Drosophila melanogaster fmt (Fiery mountain, isoform D)

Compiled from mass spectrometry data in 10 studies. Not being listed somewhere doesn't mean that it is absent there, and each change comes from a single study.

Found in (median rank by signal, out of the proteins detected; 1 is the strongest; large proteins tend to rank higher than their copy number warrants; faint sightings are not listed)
- embryo | no. 800 of 1600 (1 study)
- testis | no. 2000 of 5700 (1 study)
- prepupa | no. 2500 of 6900 (1 study)
- head | no. 2700 of 5800 (2 studies, 2700 to 2800)
- larva | no. 2600 of 5100 (2 studies, 2200 to 3000)

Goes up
- P. entomophila infection (16 h) vs uninfected — dissected guts of adult female Drosophila melanogaster — 1.7x (n=5)

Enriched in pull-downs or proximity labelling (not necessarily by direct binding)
- GFP-Aub pull-down in oskar mutant embryos vs GFP alone — anti-GFP pull-downs from 0-2 h Drosophila melanogaster embryos expressing cytoplasmic GFP — 4.1x (n=4)
- V5-Sting pull-down vs EGFP control — anti-V5 pull-downs from Drosophila melanogaster S2 cells — quantified only in Sting (n=6)
- V5-Sting with cGAS pull-down vs EGFP control — anti-V5 pull-downs from Drosophila melanogaster S2 cells — quantified only in Sting + cGAS (n=6)

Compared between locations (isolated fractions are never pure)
- jump muscle vs flight muscle — Drosophila melanogaster — 1.4x higher (n=2)